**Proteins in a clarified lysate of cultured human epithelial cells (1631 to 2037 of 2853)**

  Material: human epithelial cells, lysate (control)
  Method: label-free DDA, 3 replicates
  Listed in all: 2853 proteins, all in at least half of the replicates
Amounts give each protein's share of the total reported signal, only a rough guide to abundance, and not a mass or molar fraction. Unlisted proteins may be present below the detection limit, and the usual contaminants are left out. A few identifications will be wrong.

1631. TST (Thiosulfate sulfurtransferase); 86 ppm, detected in 2 of 3
1632. COPS6 (COP9 signalosome complex subunit 6); 86 ppm
1633. HNRNPDL (Heterogeneous nuclear ribonucleoprotein D-like); 86 ppm
1634. AP2M1 (AP-2 complex subunit mu); 86 ppm
1635. KLC1 (Kinesin light chain 1); 86 ppm
1636. FTO (Alpha-ketoglutarate-dependent dioxygenase FTO); 86 ppm
1637. VAPA (Vesicle-associated membrane protein-associated protein A); 86 ppm
1638. VTA1 (Vacuolar protein sorting-associated protein VTA1 homolog); 86 ppm
1639. DNASE2 (Deoxyribonuclease-2-alpha); 86 ppm
1640. TIMP1 (Metalloproteinase inhibitor 1); 86 ppm
1641. SMAD2 (Mothers against decapentaplegic homolog 2); 86 ppm
1642. MRPL45 (Large ribosomal subunit protein mL45); 86 ppm
1643. ACSL3 (Fatty acid CoA ligase Acsl3); 85 ppm
1644. ERBIN (Erbin); 85 ppm
1645. MRPL46 (Large ribosomal subunit protein mL46); 85 ppm, detected in 2 of 3
1646. CTBP1 (C-terminal-binding protein 1); 85 ppm
1647. ATG7 (Ubiquitin-like modifier-activating enzyme ATG7); 85 ppm
1648. HM13 (Signal peptide peptidase); 85 ppm
1649. HIP1 (Huntingtin-interacting protein 1); 85 ppm
1650. EPHA2 (Ephrin type-A receptor 2); 85 ppm
1651. TMEM214 (Transmembrane protein 214); 85 ppm
1652. RMDN3 (Regulator of microtubule dynamics protein 3); 85 ppm
1653. MTHFD2 (Bifunctional methylenetetrahydrofolate dehydrogenase/cyclohydrolase, mitochondrial); 85 ppm
1654. REEP5 (Receptor expression-enhancing protein 5); 84 ppm
1655. NAXE (NAD(P)H-hydrate epimerase); 84 ppm
1656. KIF23 (Kinesin-like protein KIF23); 84 ppm
1657. DNAJC8 (DnaJ homolog subfamily C member 8); 84 ppm
1658. CDK5 (Cyclin-dependent kinase 5); 84 ppm
1659. ELOB (Elongin-B); 84 ppm
1660. HACL1 (2-hydroxyacyl-CoA lyase 1); 83 ppm
1661. PRMT3 (Protein arginine N-methyltransferase 3); 83 ppm
1662. LIN7C (Protein lin-7 homolog C); 83 ppm
1663. BAG6 (Large proline-rich protein BAG6); 83 ppm
1664. TTI1 (TELO2-interacting protein 1 homolog); 83 ppm
1665. RCN3 (Reticulocalbin-3); 83 ppm
1666. PBDC1 (Protein PBDC1); 83 ppm
1667. TPM1 (Tropomyosin alpha-1 chain); 83 ppm
1668. EHD4 (EH domain-containing protein 4); 83 ppm
1669. UBA5 (Ubiquitin-like modifier-activating enzyme 5); 83 ppm
1670. TNKS1BP1 (182 kDa tankyrase-1-binding protein); 83 ppm
1671. ATL2 (Atlastin-2); 82 ppm
1672. MRPL15 (Large ribosomal subunit protein uL15m); 82 ppm
1673. PDCD11 (Protein RRP5 homolog); 82 ppm
1674. NHERF1 (Na(+)/H(+) exchange regulatory cofactor NHE-RF1); 82 ppm
1675. NDUFS1 (NADH-ubiquinone oxidoreductase 75 kDa subunit, mitochondrial); 82 ppm
1676. DNAJA3 (DnaJ homolog subfamily A member 3, mitochondrial); 82 ppm
1677. ACADSB (Short/branched chain specific acyl-CoA dehydrogenase, mitochondrial); 82 ppm
1678. STING1 (Stimulator of interferon genes protein); 82 ppm
1679. GNL3 (Guanine nucleotide-binding protein-like 3); 82 ppm
1680. SPTLC2 (Serine palmitoyltransferase 2); 82 ppm
1681. CDK2/CDK3 (Cyclin-dependent kinase 2); 82 ppm
1682. CAT (Catalase); 82 ppm
1683. PDCL3 (Phosducin-like protein 3); 82 ppm
1684. SSR1 (Translocon-associated protein subunit alpha); 82 ppm
1685. SSH3 (Protein phosphatase Slingshot homolog 3); 82 ppm
1686. SUMO1 (Small ubiquitin-related modifier 1); 82 ppm
1687. ARFGEF1 (Brefeldin A-inhibited guanine nucleotide-exchange protein 1); 82 ppm
1688. NOP2 (28S rRNA (cytosine(4447)-C(5))-methyltransferase); 81 ppm
1689. TP53 (Cellular tumor antigen p53); 81 ppm
1690. STT3B (Dolichyl-diphosphooligosaccharide--protein glycosyltransferase subunit STT3B); 81 ppm
1691. TAF15 (TATA-binding protein-associated factor 2N); 81 ppm
1692. MPP1 (55 kDa erythrocyte membrane protein); 81 ppm
1693. USP4 (Ubiquitin carboxyl-terminal hydrolase 4); 81 ppm
1694. TNPO2 (Transportin-2); 81 ppm
1695. SNX8 (Sorting nexin-8); 81 ppm
1696. TAX1BP3 (Tax1-binding protein 3); 81 ppm, detected in 2 of 3
1697. NOP58 (Nucleolar protein 58); 81 ppm
1698. USP15 (Ubiquitin carboxyl-terminal hydrolase 15); 81 ppm
1699. POLD2 (DNA polymerase delta subunit 2); 81 ppm
1700. ABHD10 (Palmitoyl-protein thioesterase ABHD10, mitochondrial); 81 ppm
1701. YY1/YY2 (Transcriptional repressor protein YY1); 81 ppm
1702. BAZ1B (Tyrosine-protein kinase BAZ1B); 80 ppm
1703. MYO1B (Unconventional myosin-Ib); 80 ppm
1704. THOC3 (THO complex subunit 3); 80 ppm
1705. MRPL53 (Large ribosomal subunit protein mL53); 80 ppm
1706. PDPR (Pyruvate dehydrogenase phosphatase regulatory subunit, mitochondrial); 80 ppm
1707. TCOF1 (Treacle protein); 80 ppm
1708. USP9X (Ubiquitin carboxyl-terminal hydrolase 9X); 80 ppm
1709. ITGA5 (Integrin alpha-5); 80 ppm
1710. ZC3H7B (Zinc finger CCCH domain-containing protein 7B); 80 ppm, detected in 2 of 3
1711. NCKAP1 (Nck-associated protein 1); 80 ppm
1712. MACROD1 (ADP-ribose glycohydrolase MACROD1); 80 ppm
1713. ARPC2 (Actin-related protein 2/3 complex subunit 2); 80 ppm
1714. ACACA (Acetyl-CoA carboxylase 1); 80 ppm
1715. GAMT (Guanidinoacetate N-methyltransferase); 80 ppm, detected in 2 of 3
1716. DPP9 (Dipeptidyl peptidase 9); 80 ppm
1717. ADPGK (ADP-dependent glucokinase); 80 ppm
1718. SEC23IP (SEC23-interacting protein); 80 ppm
1719. CMBL (Carboxymethylenebutenolidase homolog); 80 ppm
1720. MESD (LRP chaperone MESD); 80 ppm
1721. DNAJC3 (DnaJ homolog subfamily C member 3); 79 ppm, detected in 2 of 3
1722. HNRNPH2 (Heterogeneous nuclear ribonucleoprotein H2); 79 ppm
1723. PEF1 (Peflin); 79 ppm
1724. HECTD1 (E3 ubiquitin-protein ligase HECTD1); 79 ppm
1725. RPA3 (Replication protein A 14 kDa subunit); 79 ppm
1726. TBRG4 (FAST kinase domain-containing protein 4); 79 ppm
1727. AIMP1 (Aminoacyl tRNA synthase complex-interacting multifunctional protein 1); 79 ppm
1728. NENF (Neudesin); 79 ppm
1729. VAC14 (Protein VAC14 homolog); 79 ppm
1730. CCNB1 (G2/mitotic-specific cyclin-B1); 79 ppm
1731. DBI (Acyl-CoA-binding protein); 79 ppm
1732. LMCD1 (LIM and cysteine-rich domains protein 1); 79 ppm
1733. NDRG3 (Protein NDRG3); 79 ppm
1734. RAB18 (Ras-related protein Rab-18); 78 ppm
1735. DDX46 (Probable ATP-dependent RNA helicase DDX46); 78 ppm
1736. MRPS27 (Small ribosomal subunit protein mS27); 78 ppm
1737. NAE1 (NEDD8-activating enzyme E1 regulatory subunit); 78 ppm
1738. PRPSAP2 (Phosphoribosyl pyrophosphate synthase-associated protein 2); 78 ppm
1739. PGM3 (Phosphoacetylglucosamine mutase); 78 ppm
1740. SAAL1 (Protein SAAL1); 78 ppm
1741. FAU (Ubiquitin-like FUBI-ribosomal protein eS30 fusion protein); 78 ppm
1742. PAWR (PRKC apoptosis WT1 regulator protein); 78 ppm
1743. HDHD5 (Haloacid dehalogenase-like hydrolase domain-containing 5); 78 ppm
1744. PPP2R2A (Serine/threonine-protein phosphatase 2A 55 kDa regulatory subunit B alpha isoform); 78 ppm
1745. DUSP12 (Dual specificity protein phosphatase 12); 78 ppm
1746. EIF2D (Eukaryotic translation initiation factor 2D); 78 ppm
1747. ALDH3A2 (Aldehyde dehydrogenase family 3 member A2); 78 ppm
1748. SLK (STE20-like serine/threonine-protein kinase); 77 ppm
1749. VDAC3 (Non-selective voltage-gated ion channel VDAC3); 77 ppm
1750. ZNF207 (BUB3-interacting and GLEBS motif-containing protein ZNF207); 77 ppm
1751. RAB13 (Ras-related protein Rab-13); 77 ppm
1752. NR2C2AP (Nuclear receptor 2C2-associated protein); 77 ppm
1753. MICOS13 (MICOS complex subunit MIC13); 77 ppm
1754. PML (Protein PML); 77 ppm
1755. CHMP1A (Charged multivesicular body protein 1a); 77 ppm
1756. NELFB (Negative elongation factor B); 77 ppm
1757. CSNK1A1/CSNK1A1L (Casein kinase I isoform alpha); 77 ppm
1758. CDC5L (Cell division cycle 5-like protein); 77 ppm
1759. THOC2 (THO complex subunit 2); 77 ppm, detected in 2 of 3
1760. H1-10 (Histone H1.10); 77 ppm
1761. MRC2 (C-type mannose receptor 2); 77 ppm
1762. SUCLG1 (Succinate--CoA ligase [ADP/GDP-forming] subunit alpha, mitochondrial); 77 ppm
1763. PGRMC1 (Membrane-associated progesterone receptor component 1); 77 ppm
1764. ILKAP (Integrin-linked kinase-associated serine/threonine phosphatase 2C); 77 ppm
1765. KIF21A (Kinesin-like protein KIF21A); 76 ppm
1766. DNAAF5 (Dynein axonemal assembly factor 5); 76 ppm
1767. PTPN11 (Tyrosine-protein phosphatase non-receptor type 11); 76 ppm
1768. COLGALT1 (Procollagen galactosyltransferase 1); 76 ppm
1769. ATXN10 (Ataxin-10); 76 ppm
1770. SART3 (Spliceosome associated factor 3, U4/U6 recycling protein); 76 ppm
1771. RBM28 (RNA-binding protein 28); 76 ppm
1772. PPAN (Suppressor of SWI4 1 homolog); 76 ppm
1773. MCCC2 (Methylcrotonoyl-CoA carboxylase beta chain, mitochondrial); 76 ppm
1774. CAMK2D (Calcium/calmodulin-dependent protein kinase type II subunit delta); 76 ppm
1775. RCN2 (Reticulocalbin-2); 76 ppm
1776. UTP14A (U3 small nucleolar RNA-associated protein 14 homolog A); 76 ppm
1777. SLC25A1 (Tricarboxylate transport protein, mitochondrial); 76 ppm
1778. DPM3 (Dolichol-phosphate mannosyltransferase subunit 3); 75 ppm
1779. SEH1L (Nucleoporin SEH1); 75 ppm
1780. TRAPPC12 (Trafficking protein particle complex subunit 12); 75 ppm
1781. SMARCC2 (SWI/SNF complex subunit SMARCC2); 75 ppm
1782. TFCP2 (Alpha-globin transcription factor CP2); 75 ppm
1783. AP3B1 (AP-3 complex subunit beta-1); 75 ppm
1784. EPS8L2 (Epidermal growth factor receptor kinase substrate 8-like protein 2); 75 ppm
1785. RECQL (ATP-dependent DNA helicase Q1); 75 ppm
1786. NACC1 (Nucleus accumbens-associated protein 1); 75 ppm
1787. CHMP3 (Charged multivesicular body protein 3); 75 ppm
1788. PVR (Poliovirus receptor); 75 ppm
1789. AQR (RNA helicase aquarius); 75 ppm
1790. ACBD3 (Golgi resident protein GCP60); 75 ppm
1791. DPYSL3 (Dihydropyrimidinase-related protein 3); 74 ppm
1792. RGS10 (Regulator of G-protein signaling 10); 74 ppm
1793. SCYL1 (N-terminal kinase-like protein); 74 ppm
1794. OSBPL3 (Oxysterol-binding protein-related protein 3); 74 ppm
1795. PRKACA/PRKACB (cAMP-dependent protein kinase catalytic subunit alpha); 74 ppm
1796. ARRB1 (Beta-arrestin-1); 74 ppm
1797. TSN (Translin); 74 ppm
1798. TIMM50 (Mitochondrial import inner membrane translocase subunit TIM50); 74 ppm
1799. ECPAS (Proteasome adapter and scaffold protein ECM29); 74 ppm
1800. HIBCH (3-hydroxyisobutyryl-CoA hydrolase, mitochondrial); 74 ppm
1801. GNL2 (Nucleolar GTP-binding protein 2); 74 ppm
1802. RRM1 (Ribonucleoside-diphosphate reductase large subunit); 74 ppm
1803. PLAA (Phospholipase A-2-activating protein); 74 ppm
1804. P4HA2 (Prolyl 4-hydroxylase subunit alpha-2); 73 ppm
1805. STX16 (Syntaxin-16); 73 ppm, detected in 2 of 3
1806. USP16 (Ubiquitin carboxyl-terminal hydrolase 16); 73 ppm, detected in 2 of 3
1807. OVCA2 (Esterase OVCA2); 73 ppm, detected in 2 of 3
1808. FAM162A (Protein FAM162A); 73 ppm
1809. NAA25 (N-alpha-acetyltransferase 25, NatB auxiliary subunit); 73 ppm, detected in 2 of 3
1810. CPSF1 (Cleavage and polyadenylation specificity factor subunit 1); 73 ppm
1811. WDR82 (WD repeat-containing protein 82); 73 ppm
1812. PSMB5 (Proteasome subunit beta type-5); 73 ppm
1813. LANCL1 (Glutathione S-transferase LANCL1); 73 ppm
1814. NUP160 (Nuclear pore complex protein Nup160); 73 ppm
1815. TSEN34 (tRNA-splicing endonuclease subunit Sen34); 72 ppm
1816. ATP2B1 (Plasma membrane calcium-transporting ATPase 1); 72 ppm
1817. PRKAR2A (cAMP-dependent protein kinase type II-alpha regulatory subunit); 72 ppm
1818. SEMA4B (Semaphorin-4B); 72 ppm
1819. PDLIM5 (PDZ and LIM domain protein 5); 72 ppm
1820. LAMTOR1 (Ragulator complex protein LAMTOR1); 72 ppm
1821. ARHGEF1 (Rho guanine nucleotide exchange factor 1); 72 ppm
1822. RIN1 (Ras and Rab interactor 1); 72 ppm
1823. DUSP3 (Dual specificity protein phosphatase 3); 72 ppm
1824. NF2 (Merlin); 71 ppm
1825. IMP3 (U3 small nucleolar ribonucleoprotein protein IMP3); 71 ppm
1826. SPECC1 (Cytospin-B); 71 ppm, detected in 2 of 3
1827. NUP188 (Nucleoporin NUP188); 71 ppm
1828. NEK9 (Serine/threonine-protein kinase Nek9); 71 ppm
1829. AAGAB (Alpha- and gamma-adaptin-binding protein p34); 71 ppm
1830. DDX56 (Probable ATP-dependent RNA helicase DDX56); 71 ppm
1831. GTF3C2 (General transcription factor 3C polypeptide 2); 71 ppm
1832. MOGS (Mannosyl-oligosaccharide glucosidase); 71 ppm
1833. CYB5A (Cytochrome b5); 71 ppm
1834. EIF2A (Eukaryotic translation initiation factor 2A); 71 ppm
1835. CPNE8/CPNE9/CPNE5 (Copine-8); 71 ppm
1836. PIP4K2C (Phosphatidylinositol 5-phosphate 4-kinase type-2 gamma); 71 ppm
1837. PTPN12 (Tyrosine-protein phosphatase non-receptor type 12); 71 ppm
1838. ABCD3 (ATP-binding cassette sub-family D member 3); 71 ppm
1839. XPO7 (Exportin-7); 71 ppm
1840. QNG1 (Queuosine 5'-phosphate N-glycosylase/hydrolase); 71 ppm
1841. UBE3C (Ubiquitin-protein ligase E3C); 71 ppm
1842. ABCF1 (ATP-binding cassette sub-family F member 1); 70 ppm
1843. M6PR (Cation-dependent mannose-6-phosphate receptor); 70 ppm
1844. CLPTM1L (Lipid scramblase CLPTM1L); 70 ppm
1845. CYFIP1 (Cytoplasmic FMR1-interacting protein 1); 70 ppm
1846. BANF1 (Barrier-to-autointegration factor); 70 ppm
1847. PLOD1 (Procollagen-lysine,2-oxoglutarate 5-dioxygenase 1); 70 ppm
1848. PHF5A (PHD finger-like domain-containing protein 5A); 70 ppm
1849. ZNF185 (Zinc finger protein 185); 70 ppm
1850. NPTN (Neuroplastin); 70 ppm
1851. MGST1 (Microsomal glutathione S-transferase 1); 70 ppm
1852. FUBP1 (Far upstream element-binding protein 1); 70 ppm
1853. MTHFD1L (Monofunctional C1-tetrahydrofolate synthase, mitochondrial); 70 ppm
1854. TMCO1 (Calcium load-activated calcium channel); 70 ppm
1855. CTNNBL1 (Beta-catenin-like protein 1); 69 ppm
1856. GAA (Lysosomal alpha-glucosidase); 69 ppm
1857. PURA (Transcriptional activator protein Pur-alpha); 69 ppm
1858. SEPHS1 (Selenide, water dikinase 1); 69 ppm
1859. SCFD1 (Sec1 family domain-containing protein 1); 69 ppm
1860. CUL4B (Cullin-4B); 69 ppm
1861. RIOX2 (Ribosomal oxygenase 2); 69 ppm
1862. ME1 (NADP-dependent malic enzyme); 69 ppm
1863. DDX20 (Probable ATP-dependent RNA helicase DDX20); 69 ppm
1864. SEPTIN6 (Septin-6); 69 ppm
1865. RALB (Ras-related protein Ral-B); 69 ppm
1866. TXNDC12 (Thioredoxin domain-containing protein 12); 69 ppm
1867. FDXR (NADPH:adrenodoxin oxidoreductase, mitochondrial); 69 ppm
1868. TRPV2 (Transient receptor potential cation channel subfamily V member 2); 69 ppm
1869. L1RE1 (LINE-1 retrotransposable element ORF1 protein); 69 ppm
1870. CPPED1 (Serine/threonine-protein phosphatase CPPED1); 69 ppm
1871. PPP6R3 (Serine/threonine-protein phosphatase 6 regulatory subunit 3); 69 ppm
1872. NTPCR (Cancer-related nucleoside-triphosphatase); 69 ppm, detected in 2 of 3
1873. TIMM8A (Mitochondrial import inner membrane translocase subunit Tim8 A); 68 ppm
1874. PRPF40A (Pre-mRNA-processing factor 40 homolog A); 68 ppm
1875. NAA10 (N-alpha-acetyltransferase 10); 68 ppm
1876. GSTM3 (Glutathione S-transferase Mu 3); 68 ppm
1877. MRPL11 (Large ribosomal subunit protein uL11m); 68 ppm
1878. MGST3 (Glutathione S-transferase 3, mitochondrial); 68 ppm
1879. YTHDF2 (YTH domain-containing family protein 2); 68 ppm
1880. LAS1L (Ribosomal biogenesis protein LAS1L); 68 ppm
1881. NOL11 (Nucleolar protein 11); 68 ppm
1882. PKP3 (Plakophilin-3); 68 ppm
1883. ZPR1 (Zinc finger protein ZPR1); 68 ppm
1884. HYPK (Huntingtin-interacting protein K); 68 ppm, detected in 2 of 3
1885. BROX (BRO1 domain-containing protein BROX); 68 ppm
1886. PMVK (Phosphomevalonate kinase); 68 ppm
1887. AGFG1 (Arf-GAP domain and FG repeat-containing protein 1); 68 ppm
1888. SNX27 (Sorting nexin-27); 68 ppm
1889. UFD1 (Ubiquitin recognition factor in ER-associated degradation protein 1); 68 ppm
1890. RAP2B/RAP2A (Ras-related protein Rap-2b); 68 ppm
1891. SMC3 (Structural maintenance of chromosomes protein 3); 67 ppm
1892. EBNA1BP2 (Probable rRNA-processing protein EBP2); 67 ppm
1893. EXOSC4 (Exosome complex component RRP41); 67 ppm
1894. LSG1 (Large subunit GTPase 1 homolog); 67 ppm
1895. FN1 (Fibronectin); 67 ppm
1896. YAP1 (Transcriptional coactivator YAP1); 67 ppm
1897. RFC2 (Replication factor C subunit 2); 67 ppm
1898. DCBLD2 (Discoidin, CUB and LCCL domain-containing protein 2); 67 ppm
1899. NIFK (MKI67 FHA domain-interacting nucleolar phosphoprotein); 67 ppm
1900. RAB1A (Ras-related protein Rab-1A); 67 ppm, detected in 2 of 3
1901. STXBP2 (Syntaxin-binding protein 2); 67 ppm
1902. GGCT (Gamma-glutamylcyclotransferase); 67 ppm
1903. PATL1 (Protein PAT1 homolog 1); 67 ppm
1904. ANXA6 (Annexin A6); 67 ppm
1905. MTX2 (Metaxin-2); 67 ppm
1906. NLN (Neurolysin, mitochondrial); 66 ppm
1907. GSTZ1 (Maleylacetoacetate isomerase); 66 ppm
1908. PXK (PX domain-containing protein kinase-like protein); 66 ppm
1909. GRB2 (Growth factor receptor-bound protein 2); 66 ppm
1910. BAIAP2 (BAR/IMD domain-containing adapter protein 2); 66 ppm, detected in 2 of 3
1911. AIDA (Axin interactor, dorsalization-associated protein); 66 ppm
1912. WDR11 (WD repeat-containing protein 11); 66 ppm
1913. L2HGDH (L-2-hydroxyglutarate dehydrogenase, mitochondrial); 66 ppm
1914. SCRIB (Protein scribble homolog); 66 ppm
1915. PACSIN2 (Protein kinase C and casein kinase substrate in neurons protein 2); 66 ppm
1916. PLAU (Urokinase-type plasminogen activator); 66 ppm
1917. NUP43 (Nucleoporin Nup43); 66 ppm
1918. RRM2 (Ribonucleoside-diphosphate reductase subunit M2); 66 ppm
1919. LANCL2 (LanC-like protein 2); 66 ppm
1920. THOC6 (THO complex subunit 6); 65 ppm
1921. RAD50 (DNA repair protein RAD50); 65 ppm
1922. RELA (Transcription factor p65); 65 ppm
1923. TDP1 (Tyrosyl-DNA phosphodiesterase 1); 65 ppm
1924. DNAJC10 (DnaJ homolog subfamily C member 10); 65 ppm
1925. SDCBP (Syntenin-1); 65 ppm
1926. POLD1 (DNA polymerase delta catalytic subunit); 65 ppm
1927. ABHD5 (1-acylglycerol-3-phosphate O-acyltransferase ABHD5); 65 ppm
1928. TCEA1 (Transcription elongation factor A protein 1); 65 ppm
1929. CEBPZ (CCAAT/enhancer-binding protein zeta); 65 ppm
1930. EPPK1 (Epiplakin); 65 ppm
1931. CD2AP (CD2-associated protein); 65 ppm
1932. SUGP2 (SURP and G-patch domain-containing protein 2); 65 ppm
1933. CARHSP1 (Calcium-regulated heat-stable protein 1); 64 ppm
1934. USO1 (General vesicular transport factor p115); 64 ppm
1935. MPRIP (Myosin phosphatase Rho-interacting protein); 64 ppm
1936. SAMHD1 (Deoxynucleoside triphosphate triphosphohydrolase SAMHD1); 64 ppm
1937. NUDCD1 (NudC domain-containing protein 1); 64 ppm
1938. RHOT2 (Mitochondrial Rho GTPase 2); 64 ppm
1939. CHMP4B (Charged multivesicular body protein 4b); 64 ppm, detected in 2 of 3
1940. RIPK2 (Receptor-interacting serine/threonine-protein kinase 2); 64 ppm
1941. NOC2L (Nucleolar complex protein 2 homolog); 64 ppm
1942. RIC8A (Chaperone Ric-8A); 64 ppm
1943. DIABLO (Diablo IAP-binding mitochondrial protein); 64 ppm
1944. PTK7 (Inactive tyrosine-protein kinase 7); 64 ppm, detected in 2 of 3
1945. UBQLN4 (Ubiquilin-4); 64 ppm
1946. LRWD1 (Leucine-rich repeat and WD repeat-containing protein 1); 64 ppm
1947. CEP170 (Centrosomal protein of 170 kDa); 64 ppm
1948. NOP53 (Ribosome biogenesis protein NOP53); 64 ppm
1949. C5orf22 (UPF0489 protein C5orf22); 64 ppm
1950. ATAD2 (ATPase family AAA domain-containing protein 2); 63 ppm
1951. MRPL58 (Large ribosomal subunit protein mL62); 63 ppm
1952. MTX1 (Metaxin-1); 63 ppm
1953. SLC25A11 (Mitochondrial 2-oxoglutarate/malate carrier protein); 63 ppm
1954. NUDT4/NUDT11/NUDT10/… (Diphosphoinositol polyphosphate phosphohydrolase 2); 63 ppm
1955. SAMM50 (Sorting and assembly machinery component 50 homolog); 63 ppm
1956. FAM3C (Protein FAM3C); 63 ppm
1957. RAB5A (Ras-related protein Rab-5A); 63 ppm
1958. MTOR (Serine/threonine-protein kinase mTOR); 63 ppm
1959. MAP4K4 (Mitogen-activated protein kinase kinase kinase kinase 4); 63 ppm
1960. GTPBP4 (GTP-binding protein 4); 63 ppm
1961. CTSZ (Cathepsin Z); 63 ppm
1962. ERLIN2 (Erlin-2); 63 ppm
1963. TOMM22 (Mitochondrial import receptor subunit TOM22 homolog); 63 ppm, detected in 2 of 3
1964. CIP2A (Protein CIP2A); 63 ppm
1965. FAM114A1 (Protein NOXP20); 63 ppm
1966. NCOA5 (Nuclear receptor coactivator 5); 63 ppm
1967. TPRKB (EKC/KEOPS complex subunit TPRKB); 63 ppm
1968. PARN (Poly(A)-specific ribonuclease PARN); 63 ppm
1969. DDX28 (Probable ATP-dependent RNA helicase DDX28); 63 ppm, detected in 2 of 3
1970. SQOR (Sulfide:quinone oxidoreductase, mitochondrial); 63 ppm
1971. PLS1 (Plastin-1); 62 ppm
1972. LENG9 (Leukocyte receptor cluster member 9); 62 ppm
1973. ZW10 (Centromere/kinetochore protein zw10 homolog); 62 ppm
1974. COA6 (Cytochrome c oxidase assembly factor 6 homolog); 62 ppm
1975. NCAPD3 (Condensin-2 complex subunit D3); 62 ppm
1976. DHPS (Deoxyhypusine synthase); 62 ppm
1977. RAD23A (UV excision repair protein RAD23 homolog A); 62 ppm
1978. MT-ATP8 (ATP synthase F(0) complex subunit 8); 62 ppm
1979. MSTO1 (Protein misato homolog 1); 62 ppm, detected in 2 of 3
1980. GOLPH3 (Golgi phosphoprotein 3); 62 ppm
1981. NPLOC4 (Nuclear protein localization protein 4 homolog); 62 ppm
1982. TOR1AIP1 (Torsin-1A-interacting protein 1); 62 ppm
1983. DST (Dystonin); 62 ppm, detected in 2 of 3
1984. MMP24OS (Protein MMP24OS); 62 ppm
1985. GLG1 (Golgi apparatus protein 1); 62 ppm
1986. EPCAM (Epithelial cell adhesion molecule); 62 ppm
1987. PNPLA6 (Patatin-like phospholipase domain-containing protein 6); 62 ppm
1988. IPO9 (Importin-9); 61 ppm
1989. ATRIP (ATR-interacting protein); 61 ppm
1990. CNOT2 (CCR4-NOT transcription complex subunit 2); 61 ppm, detected in 2 of 3
1991. CPD (Carboxypeptidase D); 61 ppm
1992. KNSTRN (Small kinetochore-associated protein); 61 ppm, detected in 2 of 3
1993. DBR1 (Lariat debranching enzyme); 61 ppm
1994. SDF2L1 (Stromal cell-derived factor 2-like protein 1); 61 ppm
1995. APOL2 (Apolipoprotein L2); 61 ppm
1996. MAN2A1 (Alpha-mannosidase 2); 61 ppm
1997. CPT2 (Carnitine O-palmitoyltransferase 2, mitochondrial); 60 ppm
1998. UBAP2 (Ubiquitin-associated protein 2); 60 ppm
1999. RHOG (Rho-related GTP-binding protein RhoG); 60 ppm
2000. PTGES (Prostaglandin E synthase); 60 ppm, detected in 2 of 3
2001. RAE1 (mRNA export factor RAE1); 60 ppm
2002. TAGLN (Transgelin); 60 ppm
2003. DDRGK1 (DDRGK domain-containing protein 1); 60 ppm
2004. AASDHPPT (L-aminoadipate-semialdehyde dehydrogenase-phosphopantetheinyl transferase); 60 ppm
2005. MRPL44 (Large ribosomal subunit protein mL44); 60 ppm
2006. SKIC3 (Superkiller complex protein 3); 60 ppm
2007. SNTB2 (Beta-2-syntrophin); 60 ppm
2008. PAIP1 (Polyadenylate-binding protein-interacting protein 1); 60 ppm
2009. RFC1 (Replication factor C subunit 1); 60 ppm
2010. OXA1L (Mitochondrial inner membrane protein OXA1L); 60 ppm
2011. TP53RK (EKC/KEOPS complex subunit TP53RK); 60 ppm
2012. EXOSC6 (Exosome complex component MTR3); 60 ppm
2013. CHMP4A (Charged multivesicular body protein 4a); 60 ppm
2014. TFB2M (Dimethyladenosine transferase 2, mitochondrial); 59 ppm
2015. ATP6V1C1 (V-type proton ATPase subunit C 1); 59 ppm
2016. PPP5C (Serine/threonine-protein phosphatase 5); 59 ppm
2017. TJP2 (Tight junction protein 2); 59 ppm
2018. MRPS2 (Small ribosomal subunit protein uS2m); 59 ppm
2019. SLC2A1 (Solute carrier family 2, facilitated glucose transporter member 1); 59 ppm
2020. DHODH (Dihydroorotate dehydrogenase (quinone), mitochondrial); 59 ppm
2021. XPNPEP3 (Xaa-Pro aminopeptidase 3); 59 ppm, detected in 2 of 3
2022. DDX27 (Probable ATP-dependent RNA helicase DDX27); 59 ppm
2023. TRIM16 (Tripartite motif-containing protein 16); 59 ppm
2024. RAB2A/RAB2B (Ras-related protein Rab-2A); 59 ppm
2025. SEC62 (Translocation protein SEC62); 59 ppm
2026. NCBP2 (Nuclear cap-binding protein subunit 2); 59 ppm
2027. LYPLA2 (Acyl-protein thioesterase 2); 59 ppm
2028. NADK2 (NAD kinase 2, mitochondrial); 59 ppm
2029. UBXN4 (UBX domain-containing protein 4); 59 ppm
2030. CCNDBP1 (Cyclin-D1-binding protein 1); 58 ppm
2031. PPID (Peptidyl-prolyl cis-trans isomerase D); 58 ppm
2032. HCCS (Holocytochrome c-type synthase); 58 ppm
2033. CBX5 (Chromobox protein homolog 5); 58 ppm
2034. PARP4 (Protein mono-ADP-ribosyltransferase PARP4); 58 ppm
2035. NAPA (Alpha-soluble NSF attachment protein); 58 ppm
2036. KDM1A (Lysine-specific histone demethylase 1A); 58 ppm
2037. KPNA1 (Importin subunit alpha-5); 58 ppm